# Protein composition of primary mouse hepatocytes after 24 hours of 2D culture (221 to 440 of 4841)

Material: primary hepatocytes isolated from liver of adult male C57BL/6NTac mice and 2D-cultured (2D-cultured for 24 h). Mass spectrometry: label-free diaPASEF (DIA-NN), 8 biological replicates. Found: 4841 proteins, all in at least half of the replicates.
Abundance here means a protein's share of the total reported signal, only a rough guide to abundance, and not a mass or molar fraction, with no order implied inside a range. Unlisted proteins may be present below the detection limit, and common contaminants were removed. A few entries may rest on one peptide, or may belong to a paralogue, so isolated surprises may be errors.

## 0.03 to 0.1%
- Alpha-aminoadipic semialdehyde synthase, mitochondrial (Aass) [Q99K67]
- 4-aminobutyrate aminotransferase, mitochondrial (Abat) [P61922]
- Putative protein-lysine deacylase ABHD14B (Abhd14b) [Q8VCR7]
- 3-ketoacyl-CoA thiolase A, peroxisomal (Acaa1a) [Q921H8]
- Long-chain specific acyl-CoA dehydrogenase, mitochondrial (Acadl) [P51174]
- Short-chain specific acyl-CoA dehydrogenase, mitochondrial (Acads) [Q07417]
- Acyl-CoA-binding domain-containing protein 5 (Acbd5) [Q5XG73]
- Aconitate hydratase, mitochondrial (Aco2) [Q99KI0]
- Peroxisomal acyl-coenzyme A oxidase 1 (Acox1) [Q9R0H0]
- Low molecular weight phosphotyrosine protein phosphatase (Acp1) [Q9D358]
- Long-chain-fatty-acid--CoA ligase 1 (Acsl1) [P41216]
- Acyl-coenzyme A synthetase ACSM1, mitochondrial (Acsm1) [Q91VA0]
- Actin, gamma-enteric smooth muscle (Actg2) [P63268]
- Alpha-actinin-4 (Actn4) [P57780]
- Adenylate kinase 4, mitochondrial (Ak4) [Q9WUR9]
- Aldo-keto reductase family 1 member A1 (Akr1a1) [Q9JII6]
- Estradiol 17 beta-dehydrogenase 5 (Akr1c6) [P70694]
- CD166 antigen (Alcam) [Q61490]
- Aldehyde dehydrogenase 1A1 (Aldh1a1) [P24549]
- Aldehyde dehydrogenase, cytosolic 1 (Aldh1a7/Aldh1a1) [O35945]
- Delta-1-pyrroline-5-carboxylate dehydrogenase, mitochondrial (Aldh4a1) [Q8CHT0]
- 4-trimethylaminobutyraldehyde dehydrogenase (Aldh9a1) [Q9JLJ2]
- THO complex subunit 4 (Alyref) [O08583]
- Acidic leucine-rich nuclear phosphoprotein 32 family member B (Anp32b) [Q9EST5]
- Apolipoprotein C-I (Apoc1) [P34928]
- Actin-related protein 2/3 complex subunit 5 (Arpc5) [Q9CPW4]
- Asialoglycoprotein receptor 1 (Asgr1) [P34927]
- Argininosuccinate lyase (Asl) [Q91YI0]
- Sodium/potassium-transporting ATPase subunit alpha-1 (Atp1a1) [Q8VDN2]
- ATP synthase F(1) complex subunit gamma, mitochondrial (Atp5f1c) [Q91VR2]
- Beta-2-microglobulin (B2m) [P01887]
- Barrier-to-autointegration factor (Banf1) [O54962]
- D-beta-hydroxybutyrate dehydrogenase, mitochondrial (Bdh1) [Q80XN0]
- Multifunctional protein CAD (Cad/Cps1) [B2RQC6]
- Calumenin (Calu) [O35887]
- Carbonyl reductase [NADPH] 1 (Cbr1) [P48758]
- Cell adhesion molecule CEACAM1 (Ceacam1) [P31809]
- Carboxylesterase 1C (Ces1c/Ces1/Ces1d) [P23953]
- Carboxylesterase 1D (Ces1d) [Q8VCT4]
- Carboxylesterase 1E (Ces1e/Ces1f) [Q64176]
- Carboxylesterase 1F (Ces1f) [Q91WU0]
- Pyrethroid hydrolase Ces2a (Ces2a) [Q8QZR3]
- Pyrethroid hydrolase Ces2e (Ces2e/Ces2c) [Q8BK48]
- MICOS complex subunit Mic19 (Chchd3) [Q9CRB9]
- CDGSH iron-sulfur domain-containing protein 1 (Cisd1) [Q91WS0]
- Clathrin light chain A (Clta) [O08585]
- CCHC-type zinc finger nucleic acid binding protein (Cnbp) [P53996]
- Ubiquinone biosynthesis protein COQ9, mitochondrial (Coq9) [Q8K1Z0]
- Cathepsin D (Ctsd) [P18242]
- Src substrate cortactin (Cttn) [Q60598]
- Protein CutA (Cuta) [Q9CQ89]
- Cytochrome c, somatic (Cycs) [P62897]
- Cytochrome P450 2C29 (Cyp2c29) [Q64458]
- Cytochrome P450 2C70 (Cyp2c70) [Q91W64]
- Cytochrome P450 2D10 (Cyp2d10) [P24456]
- Cytochrome P450 2D26 (Cyp2d26) [Q8CIM7]
- Cytochrome P450 2D9 (Cyp2d9) [P11714]
- Cytochrome P450 2F2 (Cyp2f2) [P33267]
- 2,4-dienoyl-CoA reductase [(3E)-enoyl-CoA-producing], mitochondrial (Decr1) [Q9CQ62]
- Deoxyribose-phosphate aldolase (Dera) [Q91YP3]
- Dihydrolipoyllysine-residue acetyltransferase component of pyruvate dehydrogenase complex, mitochondrial (Dlat) [Q8BMF4]
- Delta(3,5)-Delta(2,4)-dienoyl-CoA isomerase, mitochondrial (Ech1) [O35459]
- Enoyl-CoA hydratase, mitochondrial (Echs1) [Q8BH95]
- Enoyl-CoA delta isomerase 1, mitochondrial (Eci1) [P42125]
- Elongation factor 2 (Eef2) [P58252]
- EF-hand domain-containing protein D2 (Efhd2) [Q9D8Y0]
- Epidermal growth factor receptor (Egfr) [Q01279]
- Eukaryotic translation initiation factor 1 (Eif1) [P48024]
- Eukaryotic translation initiation factor 3 subunit J-A (Eif3j1) [Q3UGC7]
- Eukaryotic translation initiation factor 4H (Eif4h) [Q9WUK2]
- Eukaryotic translation initiation factor 5A-1 (Eif5a) [P63242]
- Bifunctional epoxide hydrolase 2 (Ephx2) [P34914]
- Enhancer of rudimentary homolog (Erh) [P84089]
- Endoplasmic reticulum resident protein 29 (Erp29) [P57759]
- Endoplasmic reticulum resident protein 44 (Erp44) [Q9D1Q6]
- Electron transfer flavoprotein-ubiquinone oxidoreductase, mitochondrial (Etfdh) [Q921G7]
- RNA-binding protein EWS (Ewsr1) [Q61545]
- Fatty acid-binding protein 5 (Fabp5) [Q05816]
- Fumarylacetoacetase (Fah) [P35505]
- Protein FAM162A (Fam162a) [Q9D6U8]
- Fibrinogen alpha chain (Fga) [E9PV24]
- Fibrinogen gamma chain (Fgg) [Q8VCM7]
- Fumarate hydratase, mitochondrial (Fh) [P97807]
- Peptidyl-prolyl cis-trans isomerase FKBP11 (Fkbp11) [Q9D1M7]
- Peptidyl-prolyl cis-trans isomerase FKBP1A (Fkbp1a) [P26883]
- Peptidyl-prolyl cis-trans isomerase FKBP2 (Fkbp2) [P45878]
- Ferritin heavy chain (Fth1) [P09528]
- FAD-linked sulfhydryl oxidase ALR (Gfer) [P56213]
- Glutamine synthetase (Glul) [P15105]
- Guanine nucleotide-binding protein G(I)/G(S)/G(O) subunit gamma-12 (Gng12) [Q9DAS9]
- Glycine N-methyltransferase (Gnmt) [Q9QXF8]
- Golgi reassembly-stacking protein 2 (Gorasp2) [Q99JX3]
- Glyoxylate reductase/hydroxypyruvate reductase (Grhpr) [Q91Z53]
- GrpE protein homolog 1, mitochondrial (Grpel1) [Q99LP6]
- Glutathione S-transferase Mu 6 (Gstm6) [O35660]
- Glutathione S-transferase omega-1 (Gsto1) [O09131]
- Maleylacetoacetate isomerase (Gstz1) [Q9WVL0]
- Histone H1.5 (H1-5) [P43276]
- H-2 class I histocompatibility antigen, D-B alpha chain (H2-D1) [P01899]
- H-2 class I histocompatibility antigen, K-B alpha chain (H2-K1) [P01901]
- H-2 class I histocompatibility antigen, Q10 alpha chain (H2-Q10/H2-D1/H2-K1) [P01898]
- Histone H2A type 2-C (H2ac20/Hist2h2aa1) [Q64523]
- Trifunctional enzyme subunit alpha, mitochondrial (Hadha) [Q8BMS1]
- Hemoglobin subunit alpha (Hba) [P01942]
- Adenosine 5'-monophosphoramidase HINT2 (Hint2) [Q9D0S9]
- High mobility group protein B1 (Hmgb1) [P63158]
- Heterogeneous nuclear ribonucleoprotein A3 (Hnrnpa3) [Q8BG05]
- Heterogeneous nuclear ribonucleoprotein A/B (Hnrnpab) [Q99020]
- Heterogeneous nuclear ribonucleoprotein D0 (Hnrnpd/Hnrnpdl) [Q60668]
- Heterogeneous nuclear ribonucleoprotein H (Hnrnph1/Hnrnph2/Hnrnpf) [O35737]
- 4-hydroxyphenylpyruvate dioxygenase (Hpd) [P49429]
- 11-beta-hydroxysteroid dehydrogenase 1 (Hsd11b1) [P50172]
- 3-hydroxyacyl-CoA dehydrogenase type-2 (Hsd17b10) [O08756]
- Hypoxia up-regulated protein 1 (Hyou1) [Q9JKR6]
- Isocitrate dehydrogenase [NADP], mitochondrial (Idh2) [P54071]
- Isocitrate dehydrogenase [NAD] subunit alpha, mitochondrial (Idh3a) [Q9D6R2]
- Isopentenyl-diphosphate Delta-isomerase 1 (Idi1) [P58044]
- Indolethylamine N-methyltransferase (Inmt) [P40936]
- Ras GTPase-activating-like protein IQGAP2 (Iqgap2) [Q3UQ44]
- Ubiquitin-like protein ISG15 (Isg15) [Q64339]
- Integrin beta-1 (Itgb1) [P09055]
- E3 ubiquitin-protein ligase Jade-2 (Jade2) [Q6ZQF7]
- Far upstream element-binding protein 2 (Khsrp) [Q3U0V1]
- Kynurenine 3-monooxygenase (Kmo) [Q91WN4]
- Lysosome-associated membrane glycoprotein 2 (Lamp2) [P17047]
- LIM and SH3 domain protein 1 (Lasp1) [Q61792]
- Plastin-2 (Lcp1/Pls3) [Q61233]
- Probable D-lactate dehydrogenase, mitochondrial (Ldhd) [Q7TNG8]
- Mitochondrial proton/calcium exchanger protein (Letm1) [Q9Z2I0]
- Lysosomal acid lipase/cholesteryl ester hydrolase (Lipa) [Q9Z0M5]
- Prelamin-A/C (Lmna) [P48678]
- Lamin-B1 (Lmnb1/Lmnb2/Lmna) [P14733]
- Lamin-B2 (Lmnb2) [P21619]
- Lon protease homolog, mitochondrial (Lonp1) [Q8CGK3]
- Alpha-2-macroglobulin receptor-associated protein (Lrpap1) [P55302]
- Microtubule-associated protein 4 (Map4) [P27546]
- Mitochondrial antiviral-signaling protein (Mavs) [Q8VCF0]
- Mannose-binding protein C (Mbl2) [P41317]
- Metallothionein-2 (Mt2) [P02798]
- ATP synthase F(0) complex subunit 8 (Mtatp8) [P03930]
- Protein LYRIC (Mtdh) [Q80WJ7]
- C-1-tetrahydrofolate synthase, cytoplasmic (Mthfd1) [Q922D8]
- Myosin-9 (Myh9) [Q8VDD5]
- Myosin light chain 1/3, skeletal muscle isoform (Myl1) [P05977]
- Nucleosome assembly protein 1-like 1 (Nap1l1) [P28656]
- NADH dehydrogenase [ubiquinone] 1 alpha subcomplex subunit 2 (Ndufa2) [Q9CQ75]
- Cytochrome c oxidase subunit NDUFA4 (Ndufa4) [Q62425]
- NADH dehydrogenase [ubiquinone] 1 beta subcomplex subunit 1 (Ndufb1) [P0DN34]
- NADH dehydrogenase [ubiquinone] 1 beta subcomplex subunit 10 (Ndufb10) [Q9DCS9]
- NADH dehydrogenase [ubiquinone] 1 beta subcomplex subunit 7 (Ndufb7) [Q9CR61]
- NADH dehydrogenase [ubiquinone] iron-sulfur protein 4, mitochondrial (Ndufs4) [Q9CXZ1]
- NADH dehydrogenase [ubiquinone] iron-sulfur protein 6, mitochondrial (Ndufs6) [P52503]
- NFU1 iron-sulfur cluster scaffold homolog, mitochondrial (Nfu1) [Q9QZ23]
- Nucleoside diphosphate kinase A (Nme1/Nme2) [P15532]
- Nucleoside diphosphate kinase B (Nme2) [Q01768]
- Nucleolar and coiled-body phosphoprotein 1 (Nolc1) [E9Q5C9]
- Nucleobindin-1 (Nucb1) [Q02819]
- Peroxisomal coenzyme A diphosphatase NUDT7 (Nudt7) [Q99P30]
- Ornithine aminotransferase, mitochondrial (Oat) [P29758]
- Platelet-activating factor acetylhydrolase IB subunit alpha2 (Pafah1b2) [Q61206]
- Phenylalanine-4-hydroxylase (Pah) [P16331]
- Phenazine biosynthesis-like domain-containing protein 2 (Pbld2) [Q9CXN7]
- 28 kDa heat- and acid-stable phosphoprotein (Pdap1) [Q3UHX2]
- Protein disulfide-isomerase A4 (Pdia4) [P08003]
- PDZ and LIM domain protein 1 (Pdlim1) [O70400]
- Phosphoglycerate mutase 1 (Pgam1) [Q9DBJ1]
- Peroxisomal sarcosine oxidase (Pipox) [Q9D826]
- Plastin-1 (Pls1) [Q3V0K9]
- Serum paraoxonase/arylesterase 1 (Pon1) [P52430]
- Inorganic pyrophosphatase (Ppa1) [Q9D819]
- Peptidyl-prolyl cis-trans isomerase B (Ppib) [P24369]
- Proteasome subunit alpha type-5 (Psma5) [Q9Z2U1]
- 26S proteasome regulatory subunit 4 (Psmc1) [P62192]
- Prostaglandin E synthase 3 (Ptges3) [Q9R0Q7]
- Parathymosin (Ptms) [Q9D0J8]
- RNA-binding protein with multiple splicing (Rbpms) [Q9WVB0]
- Regulator of microtubule dynamics protein 3 (Rmdn3) [Q3UJU9]
- Ribonuclease inhibitor (Rnh1) [Q91VI7]
- Large ribosomal subunit protein eL22 (Rpl22) [P67984]
- Large ribosomal subunit protein uL4 (Rpl4) [Q9D8E6]
- Large ribosomal subunit protein eL8 (Rpl7a) [P12970]
- Large ribosomal subunit protein P1 (Rplp1) [P47955]
- Small ribosomal subunit protein eS12 (Rps12) [P63323]
- Small ribosomal subunit protein uS11 (Rps14) [P62264]
- Small ribosomal subunit protein uS13 (Rps18) [P62270]
- Small ribosomal subunit protein uS2 (Rpsa) [P14206]
- Ribosome-binding protein 1 (Rrbp1) [Q99PL5]
- Sarcosine dehydrogenase, mitochondrial (Sardh) [Q99LB7]
- Lysosome membrane protein 2 (Scarb2) [O35114]
- Succinate dehydrogenase [ubiquinone] flavoprotein subunit, mitochondrial (Sdha) [Q8K2B3]
- SERPINE1 mRNA-binding protein 1 (Serbp1) [Q9CY58]
- Alpha-1-antitrypsin 1-4 (Serpina1d) [Q00897]
- Protein SET (Set) [Q9EQU5]
- Electrogenic aspartate/glutamate antiporter SLC25A13, mitochondrial (Slc25a13) [Q9QXX4]
- Solute carrier family 25 member 3 (Slc25a3) [Q8VEM8]
- Long-chain fatty acid transport protein 2 (Slc27a2) [O35488]
- U1 small nuclear ribonucleoprotein 70 kDa (Snrnp70) [Q62376]
- Spectrin alpha chain, non-erythrocytic 1 (Sptan1) [P16546]
- Serine/arginine-rich splicing factor 1 (Srsf1) [Q6PDM2]
- Serine/arginine-rich splicing factor 3 (Srsf3) [P84104]
- Serine/arginine-rich splicing factor 5 (Srsf5/Srsf6/Srsf4) [O35326]
- Hsc70-interacting protein (St13) [Q99L47]
- Stress-induced-phosphoprotein 1 (Stip1) [Q60864]
- Tumor protein D54 (Tpd52l2) [Q9CYZ2]
- Tropomyosin alpha-1 chain (Tpm1) [P58771]
- Translationally-controlled tumor protein (Tpt1) [P63028]
- Thiosulfate sulfurtransferase (Tst) [P52196]
- Tetratricopeptide repeat protein 36 (Ttc36) [Q8VBW8]
- Transthyretin (Ttr) [P07309]
- Tubulin beta-2A chain (Tubb2a) [Q7TMM9]
- Tubulin beta-6 chain (Tubb6) [Q922F4]
- Elongation factor Tu, mitochondrial (Tufm) [Q8BFR5]
- Ubiquitin-conjugating enzyme E2 L3 (Ube2l3) [P68037]
- Ubiquitin-conjugating enzyme E2 N (Ube2n) [P61089]
- Ubiquitin-fold modifier 1 (Ufm1) [P61961]
- UDP-glucuronosyltransferase 1-2 (Ugt1a2/Ugt1a9/Ugt1a1/…) [P70691]
- Cytochrome b-c1 complex subunit 2, mitochondrial (Uqcrc2) [Q9DB77]
- Vinculin (Vcl) [Q64727]
- Transitional endoplasmic reticulum ATPase (Vcp) [Q01853]
- Y-box-binding protein 1 (Ybx1) [P62960]